Ppp1r10, Serine/threonine-protein phosphatase 1 regulatory subunit 10, Mus musculus

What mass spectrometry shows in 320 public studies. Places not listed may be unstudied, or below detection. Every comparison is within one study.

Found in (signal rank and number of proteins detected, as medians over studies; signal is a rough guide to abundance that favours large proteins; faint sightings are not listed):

E0771 cells — no. 410 of 6000 (1 study)
ML-1 cells — no. 690 of 7000 (1 study)
mast cells — no. 1000 of 6600 (1 study)
embryo head — no. 1100 of 7400 (1 study)
hepatoma cells — no. 1300 of 8600 (1 study)
Neuro-2a cells — no. 1200 of 6900 (3 studies, 1100 to 1700)
KP-1 cells — no. 890 of 3600 (1 study)
lymph node T cells — no. 1200 of 7000 (1 study)
Th2 cells — no. 1500 of 7200 (2 studies, 1100 to 1900)
B cells — no. 1500 of 6000 (3 studies, 840 to 2900)
Th17 cells — no. 1500 of 6000 (1 study)
blood progenitor cells — no. 1900 of 8300 (1 study)
oocytes — no. 1200 of 3600 (3 studies, 480 to 1600)
neocortex — no. 1500 of 5100 (1 study)
somites — no. 1900 of 7500 (1 study)
activated B cells — no. 2000 of 7800 (2 studies, 1200 to 2700)
anterior presomitic mesoderm — no. 1900 of 7500 (1 study)
CGR8 cells — no. 1800 of 6000 (1 study)
primary neurons — no. 2200 of 9200 (1 study)
spermatogonia — no. 1800 of 5900 (2 studies, 1500 to 2000)
colon epithelium (Mus musculus with Citrobacter rodentium) — no. 1800 of 6300 (1 study)
MII oocytes — no. 1500 of 4200 (2 studies, 910 to 2100)
LLC cells — no. 1800 of 5500 (1 study)
liver sinusoidal endothelial cells — no. 2000 of 6500 (1 study)
posterior presomitic mesoderm — no. 2100 of 7400 (1 study)
CD8+ T cells — no. 2100 of 6700 (12 studies, middle half 1600 to 2700)
MH22a cells — no. 2000 of 6300 (1 study)
fibroblasts — no. 2100 of 6400 (2 studies, 1600 to 2500)
spermatocytes — no. 2200 of 7000 (1 study)
inhibitory forebrain neurons — no. 1600 of 3800 (1 study)
Ba/F3 cells — no. 1900 of 5300 (2 studies)
immortalized macrophages — no. 1800 of 4900 (1 study)
KPK cells — no. 1600 of 3700 (1 study)
head — no. 2000 of 5800 (1 study)
B16 cells — no. 2000 of 5600 (1 study)
blastocyst — no. 1900 of 5200 (2 studies, 1100 to 2700)
blood basophils — no. 1700 of 3700 (1 study)
colon epithelial cells — no. 2100 of 5800 (4 studies, 1500 to 2900)
BMA3.1A7 cells — no. 2000 of 5500 (1 study)
T cells — no. 2100 of 6100 (3 studies, 1600 to 2700)
MutuDC cells — no. 2200 of 6400 (1 study)
round spermatids — no. 2200 of 6100 (2 studies, 1500 to 2800)
spleen B cells — no. 2100 of 5900 (2 studies, 2000 to 2300)
Pfa1 cells — no. 1800 of 4100 (1 study)
cardiac outflow tract — no. 2200 of 6200 (1 study)
spinal cord neural stem cells — no. 2100 of 5400 (1 study)
B16-F10 cells — no. 2500 of 7400 (1 study)
gastruloids — no. 2000 of 5000 (1 study)
hepatocytes — no. 2400 of 6600 (3 studies, 2000 to 3400)
CD4+ T cells — no. 2500 of 7100 (7 studies, 1200 to 3500)
embryonic stem cells — no. 2100 of 5000 (23 studies, middle half 1800 to 2300)
leukemia stem cells — no. 2400 of 6100 (2 studies, 2300 to 2400)
thymus — no. 2700 of 7900 (2 studies, 2700 to 2800)
embryo — no. 2200 of 5400 (2 studies, 2100 to 2400)
muscle stem cells — no. 2500 of 6900 (1 study)
NIH-3T3 cells — no. 2500 of 6800 (3 studies, 2400 to 3000)
intestinal epithelial cells — no. 2600 of 7300 (1 study)
femur — no. 2500 of 6200 (1 study)
bone marrow pro/pre-B cells — no. 2000 of 4200 (1 study)
macrophages — no. 2300 of 5500 (2 studies, 2100 to 2600)
pluripotent stem cells — no. 2700 of 7000 (1 study)
cytotoxic T cells — no. 2600 of 6600 (5 studies, 2200 to 2900)
cortical cultures (Mus musculus with Human alphaherpesvirus 1) — no. 2000 of 4100 (1 study)
IMG microglial cells — no. 2800 of 7700 (2 studies, 2700 to 2900)
embryonic fibroblasts — no. 2600 of 6400 (17 studies, middle half 2200 to 3400)
glomeruli — no. 3200 of 9700 (1 study)
ovary — no. 2700 of 6900 (2 studies, 2600 to 2800)
immortalized bone marrow-derived macrophages — no. 2300 of 4900 (3 studies, 1200 to 2400)
pancreatic cancer cells — no. 2800 of 7100 (1 study)
activated splenocytes — no. 2400 of 5000 (1 study)
forearm bone — no. 2700 of 6400 (1 study)
embryonic cerebral cortex — no. 2600 of 6200 (2 studies, 2400 to 2900)
kidney medullary cells — no. 2200 of 4200 (1 study)
J774A.1 cells — no. 2600 of 5900 (1 study)
bEnd.3 cells — no. 2500 of 5300 (2 studies, 1900 to 3100)
neural stem cells — no. 2700 of 6500 (2 studies, 2500 to 3000)
GT1-7 cells — no. 2200 of 4200 (1 study)
lung fibroblasts — no. 2900 of 7100 (1 study)
Hoxb8 progenitor cells — no. 2400 of 4800 (1 study)
neuroblastoma tumor — no. 3100 of 8200 (2 studies, 2800 to 3400)
forebrain excitatory neurons — no. 2300 of 4700 (1 study)
MEF cells — no. 2500 of 5100 (1 study)
lung tumor — no. 2300 of 4400 (1 study)
intestine — no. 3000 of 7600 (3 studies, 2000 to 3100)
mIMCD-3 cells — no. 2400 of 4700 (1 study)
cortical neurons — no. 2800 of 6000 (5 studies, 1600 to 3300)
skin fibroblasts — no. 2600 of 5400 (1 study)
pelvis — no. 2800 of 6100 (1 study)
fetal liver HSPCs — no. 2200 of 3800 (1 study)
bone marrow monocytes — no. 2300 of 4100 (1 study)
retinal progenitor cells — no. 2500 of 4700 (1 study)
kidney — no. 3300 of 8200 (3 studies, 3100 to 4400)
RAW264.7 cells — no. 2600 of 5100 (4 studies, 1300 to 3600)
primary myoblasts — no. 2600 of 5000 (2 studies, 1900 to 3200)
cortical cultures — no. 2400 of 4200 (1 study)
marginal zone B cells — no. 2600 of 4900 (1 study)
splenic marginal zone B cells — no. 2600 of 4900 (1 study)
LM3 cells — no. 2800 of 5800 (1 study)
neural retina — no. 2900 of 6200 (2 studies, 2700 to 3200)
AML cells — no. 2800 of 5600 (1 study)
cerebral cortex — no. 3000 of 6300 (3 studies, 1800 to 4300)
cortical neurons (Mus musculus with West Nile virus) — no. 2600 of 4800 (1 study)
natural killer cells — no. 2500 of 4600 (2 studies, 2100 to 3000)
spleen — no. 3400 of 8100 (7 studies, 1700 to 5000)
pancreatic epithelial cells — no. 2800 of 5400 (1 study)
bone marrow inflammatory monocytes — no. 3100 of 6700 (1 study)
lineage-negative bone marrow cells — no. 2400 of 4000 (1 study)
naive CD8+ T cells — no. 2600 of 4700 (2 studies, 2500 to 2700)
intestinal organoids — no. 2800 of 5300 (2 studies, 2500 to 3100)
peritoneal exudate cells — no. 2600 of 4700 (1 study)
bone marrow-derived macrophages — no. 3100 of 6300 (5 studies, 1700 to 3700)
spinal cord stem cell cultures — no. 2700 of 4900 (1 study)
microglia — no. 3200 of 6700 (6 studies, 3100 to 5000)
liver — no. 3100 of 6400 (28 studies, middle half 2500 to 3800)
retina — no. 3100 of 6100 (5 studies, 1200 to 3400)
striatum — no. 3500 of 7700 (2 studies, 2900 to 4100)
podocytes — no. 3600 of 7400 (1 study)
naive CD4+ T cells — no. 2800 of 4500 (1 study)
hypothalamus — no. 3200 of 6000 (1 study)
BV-2 cells — no. 3300 of 6200 (3 studies, 1800 to 4200)
astrocytes — no. 3400 of 6800 (2 studies, 2000 to 4900)
small intestine — no. 3100 of 5200 (1 study)
kidney glomerulus — no. 4100 of 8800 (1 study)
CLU177 cells — no. 2800 of 4100 (1 study)
forebrain — no. 3800 of 7600 (1 study)
activated CD4+ T cells — no. 3000 of 4800 (1 study)
lung adenocarcinoma cells — no. 3300 of 5500 (1 study)
testis — no. 3900 of 7800 (4 studies, 3000 to 5500)
Paneth cells (Mus musculus with Salmonella enterica) — no. 3000 of 4600 (1 study)
AML12 cells — no. 3400 of 5600 (2 studies, 2400 to 4400)
preCFU-E bone marrow progenitors — no. 3000 of 4400 (1 study)
cerebellum — no. 3700 of 6700 (2 studies, 3300 to 4100)
colon — no. 4100 of 8200 (4 studies, 3200 to 5400)
bone marrow neutrophils — no. 3000 of 4200 (1 study)
glomerulus — no. 3500 of 6100 (3 studies, 2600 to 5000)
C2C12 cells — no. 3600 of 6100 (2 studies, 3400 to 3700)
ileum — no. 3600 of 6100 (1 study)
hippocampus — no. 4000 of 7500 (4 studies, 2600 to 5200)
cortical GFP-negative cells — no. 3200 of 4700 (1 study)
hematopoietic progenitor cells — no. 3800 of 6600 (1 study)
distal colon — no. 3600 of 6000 (1 study)
diaphragm — no. 3700 of 6100 (1 study)
brain — no. 4200 of 7800 (5 studies, 3700 to 4700)
heart — no. 3700 of 6000 (2 studies, 2600 to 4700)
prefrontal cortex — no. 3800 of 6400 (1 study)
gonadal white adipocytes — no. 4200 of 7600 (1 study)
tenocytes — no. 3900 of 6200 (1 study)
pancreas — no. 4400 of 7900 (1 study)
pancreatic cancer organoids — no. 3500 of 5100 (1 study)
spinal cord macrophages — no. 4500 of 8400 (1 study)
proximal colon — no. 3800 of 5900 (1 study)
kidney tubules — no. 3700 of 5600 (1 study)
small cell lung cancer cells — no. 3800 of 5700 (1 study)
subcutaneous adipose tissue — no. 4000 of 6200 (2 studies, 1900 to 6000)
jejunum — no. 4400 of 7600 (2 studies, 3300 to 5500)
lung — no. 4600 of 8200 (6 studies, 3400 to 5100)
NSC-34 cells — no. 4100 of 6300 (1 study)
hippocampal neurons — no. 4400 of 7300 (2 studies, 4300 to 4600)
Hepa 1-6 cells — no. 4600 of 7800 (1 study)
stomach — no. 4700 of 8000 (2 studies, 4700 to 4800)
brown adipose tissue — no. 4400 of 6600 (2 studies, 3400 to 5400)
large intestine — no. 4700 of 7300 (1 study)
pancreatic islets — no. 4800 of 7200 (2 studies, 4000 to 5500)
MIN6 cells — no. 5200 of 8300 (1 study)
thalamus — no. 5800 of 8800 (1 study)
visceral adipose tissue — no. 6000 of 8700 (1 study)

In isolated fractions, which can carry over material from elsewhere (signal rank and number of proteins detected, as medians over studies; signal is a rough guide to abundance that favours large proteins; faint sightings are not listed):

embryonic fibroblasts, chromatin gradient fraction 4 — no. 300 of 1900 (1 study)
early differentiated embryonic stem cells, chromatin — no. 540 of 4200 (1 study)
brain, pericentric heterochromatin — no. 480 of 2800 (1 study)
forebrain excitatory neurons, nucleus — no. 420 of 2100 (1 study)
embryonic stem cells, chromatin — no. 540 of 3400 (4 studies, 420 to 800)
embryonic stem cells, nuclear extract — no. 540 of 3200 (2 studies, 370 to 710)
liver, nucleus — no. 500 of 2800 (1 study)
embryonic stem cells, nucleus — no. 670 of 4900 (2 studies, 520 to 830)
iKras PDAC cells, RNA-bound proteins (OOPS interface) — no. 520 of 2600 (1 study)
C2C12 cells, nucleus — no. 820 of 5800 (1 study)
liver, pericentric heterochromatin — no. 520 of 2100 (1 study)
epiblast stem cells, chromatin — no. 750 of 4000 (1 study)
pluripotent stem cells, chromatin — no. 940 of 5600 (1 study)

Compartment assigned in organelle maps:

nucleus, non-chromatin — E14TG2a cells
nucleus, including nuclear pore complex — cortical neurons
nucleus — liver

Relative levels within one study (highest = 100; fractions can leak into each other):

blastocyst 100, morula 67, 8-cell embryo 56, late 1-cell embryo 48, down to MII oocytes 41
microglia 100, BV-2 cells 52, cultured microglia 18
fractions of neural stem cells: nucleus 100, whole 27, cytosol 10

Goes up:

LPS + IL-4 stimulation vs naive [primary B cells from mouse lymph nodes, activated in culture]: 1.5× (n=3)
anti-CD40 + IL-4 (40 h) vs naive [B cells purified from lymph nodes of adult C57BL/6 mice]: 1.5× (n=3)
anti-IgM + anti-CD40 + IL-4 (40 h) vs naive [B cells purified from lymph nodes of adult C57BL/6 mice]: 1.6× (n=3)
anti-IgM + IL-4 (40 h) vs naive [B cells purified from lymph nodes of adult C57BL/6 mice]: 1.7× (n=3)
XO vs XX wild type [female 1.8 XX mouse embryonic stem cells]: 1.5× (n=6)
wild-type Citrobacter rodentium infection vs uninfected [intestinal epithelial cells isolated from the colon of mice]: 1.4× (n=2)
Foxn1 overexpression vs GFP control, both in hypoxia [cultured mouse keratinocytes co-cultured with dermal fibroblasts]: 1.6×
osmotic stress (sucrose 450 mosm/L, 24 h) vs control medium, both mock transfected [mouse embryonic fibroblast (MEF) cells]: 1.7× (n=5)
osmotic stress (sucrose 450 mosm/L, 24 h) vs control medium, both Bpgm knockdown [mouse embryonic fibroblast (MEF) cells]: 1.7× (n=5)
CpG vs mock [MutuDC dendritic cell line from mouse]: 1.6× (n=3)
early pachytene vs zygotene spermatocytes [sorted male germ cells from mouse testis]: 1.6× (n=3)
NHWD870 (4 mg/kg, 3 weeks) vs untreated [testis of six-week-old male C57 mice]: 1.3× (n=3)

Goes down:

4 weeks vs 1 week of age [brain of C57BL/6J mice]: 1.7× (n=9)
day 4 neutrophils vs day 0 progenitors, control cells [neutrophils differentiated from mouse Hoxb8 cells for 4 days vs mouse Hoxb8 cell-derived progenitors, before differentiation]: 2.3× (n=3)
4 weeks vs 1 week of age [kidney of C57BL/6J mice]: 1.9× (n=10)
postnatal day 1 vs embryonic day 15.5, wild type [whole lenses of postnatal day 1 C57BL/6J mice vs whole lenses of embryonic day 15.5 C57BL/6J mice]: 1.4× (n=3)
postnatal day 5 vs day 2 [oocytes isolated from mouse ovaries]: 1.6× (n=6)
24 h 2D culture of primary hepatocytes vs whole liver [primary hepatocytes isolated from liver of adult male C57BL/6NTac mice and 2D-cultured vs liver of adult male C57BL/6NTac mice]: 1.6× (n=8)
ERK inhibitor (24 h) vs DMSO [primary myoblasts isolated from mouse gastrocnemius muscle and expanded in culture]: 1.6× (n=3)

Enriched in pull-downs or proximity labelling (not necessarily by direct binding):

UV cross-linked vs non-cross-linked, R6/2 model [RNA-bound peptides from brain cells of 12-week-old wild-type and R6/2 Huntington's disease model mice]: quantified only in HD UV (n=5)
microcystin-LR beads vs empty beads, double knockout cells [microcystin-LR bead pull-downs from mouse embryonic fibroblasts]: 16× (n=3)
EU-labelled vs no-EU control, 0 h of NANOG degradation [EU-RNA click-chemistry pull-downs from mouse embryonic stem cells]: quantified only in EU 0 h (n=3)
EU-labelled vs no-EU control, 2 h of NANOG degradation [EU-RNA click-chemistry pull-downs from mouse embryonic stem cells]: quantified only in EU 2 h (n=3)
Flag-SUZ12-L pull-down vs untagged Suz12 knockout [anti-FLAG pull-downs from nuclear extracts of mouse embryonic stem cells]: quantified only in SUZ12-L rescue (n=3)
altSFPQ pull-down vs empty vector [co-immunoprecipitations from mouse N2A cells expressing HA-tagged human SFPQ variants or empty vector]: 2.2× (n=4)
Biotin-pd7SK pull-down vs scrambled Biotin-scr control [streptavidin pull-downs with biotinylated RNA oligonucleotides from lysate of mouse NSC-34 cells]: quantified only in 7SK pull-down (n=3)
PP1γ antibody pull-down vs IgG control [anti-PP1γ immunoprecipitation from testis of adult C57BL/6 mice]: quantified only in PP1γ IP (n=3)

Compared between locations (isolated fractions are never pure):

nuclear extract vs cytosolic fraction [fractions of E14 mouse embryonic stem cells]: 12× higher (n=2)
kidney vs liver, ZT4 [Mus musculus nuclear extract]: 2.4× lower (n=3)
kidney vs liver, ZT10 [Mus musculus nuclear extract]: 1.7× lower (n=3)
liver vs brain [Mus musculus]: 1.4× higher (n=2)
lung vs liver, ZT7 [Mus musculus nuclear extract]: 3.4× lower (n=3)
lung vs liver, ZT10 [Mus musculus nuclear extract]: 1.8× lower (n=3)
nucleus vs whole cell input [mouse neural stem cells]: 3.7× higher (n=4)
nucleus vs cytosol [mouse neural stem cells]: 9× higher (n=4)
sorted mast cells vs total peritoneal exudate cells [Mus musculus]: 2× lower (n=6)

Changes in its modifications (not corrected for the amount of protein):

S247 phosphorylation (Q80W00): HBSS starvation (1 h) vs fed DMEM, in ULK1-re-expressing cells [ULK1/ULK2 double knockout mouse embryonic fibroblasts]: 3.3× higher (n=5)
S247 phosphorylation (Q80W00): pilocarpine-induced status epilepticus vs mock treatment, both 4 h after, diazepam given to both [hippocampus of adult male C57BL/6N mice]: 1.4× lower (n=4)
S313 phosphorylation (Q80W00): insulin stimulation vs no insulin, both untreated [3T3-L1 adipocytes differentiated in culture from fibroblasts]: 1.7× higher (n=4)
S313 phosphorylation (Q80W00): insulin (100 nM, 10 min) vs no insulin, in control cells [mouse 3T3-L1 adipocytes differentiated in culture]: 1.8× higher (n=6)
S313 phosphorylation (Q80W00): insulin (100 nM, 10 min) vs no insulin, in MPQ-treated cells [mouse 3T3-L1 adipocytes differentiated in culture]: 1.9× higher (n=4)
S313 phosphorylation (Q80W00): insulin (100 nM, 10 min) vs no insulin, in antimycin A-treated cells [mouse 3T3-L1 adipocytes differentiated in culture]: 1.6× higher (n=4)
S313 phosphorylation (Q80W00): JAK2 V617F vs wild-type JAK2, both untreated [mouse Ba/F3 pro-B cells expressing JAK2]: 1.7× lower (n=4)
S313 phosphorylation (Q80W00): ruxolitinib and EPO vs EPO alone, wild-type JAK2 [mouse Ba/F3 pro-B cells expressing JAK2]: 2× lower (n=4)
S313 phosphorylation (Q80W00): Ybx1 shRNA knockdown vs non-targeting shRNA [mouse Ba/F3 pro-B cells expressing JAK2 V617F]: 1.6× lower (n=4)
S313 phosphorylation (Q80W00): TrkC D240A;D242A knock-in vs wild type [cortex of 4-6 week-old mice]: 1.3× lower (n=4)
S313 phosphorylation (Q80W00): 4OHT induction of cRAF-ErT2 (2 h) vs non-induced, both with DMSO [Erk1-knockout, Erk2-null mouse embryonic stem cells expressing analogue-sensitive Erk2 Q103A and inducible cRAF-ErT2]: 1.5× higher (n=3)
S313 phosphorylation (Q80W00): enalapril and metoprolol vs saline, in sham-operated mice [left ventricle tissue of adult mice]: 1.9× lower (n=6)
S313 phosphorylation (Q80W00): AgRP neuron-activating transgene vs control genotype, both with intact Npy, 4 h stimulation [liver of mice]: 1.8× higher (n=6)
S313 phosphorylation (Q80W00): 32 °C vs 37 °C, both in 350 mOsm/l medium [quiescent primary lung fibroblasts from mice, grown to confluence in culture]: 1.5× lower (n=2)
S382 phosphorylation (Q80W00): Ybx1 shRNA knockdown vs non-targeting shRNA [mouse Ba/F3 pro-B cells expressing JAK2 V617F]: 1.7× lower (n=4)
S382 phosphorylation (Q80W00): quizartinib (24 h) vs untreated [mouse Ba/F3 cells expressing FLT3-ITD with the insertion in the juxtamembrane domain]: 1.8× higher (n=4)
S545 phosphorylation (Q80W00): EPO vs untreated, wild-type JAK2 [mouse Ba/F3 pro-B cells expressing JAK2]: 2.4× lower (n=4)
S545 phosphorylation (Q80W00): quizartinib (24 h) vs untreated [mouse Ba/F3 cells expressing FLT3-ITD with the insertion in the juxtamembrane domain]: 2× higher (n=4)
S570 phosphorylation (Q80W00): BCNU and auranofin (2 h) vs untreated, both without insulin [3T3-L1 adipocytes differentiated in culture from fibroblasts]: 1.8× lower (n=4)
S570 phosphorylation (Q80W00): HBSS starvation (1 h) vs fed DMEM, in ULK1-re-expressing cells [ULK1/ULK2 double knockout mouse embryonic fibroblasts]: 1.7× higher (n=5)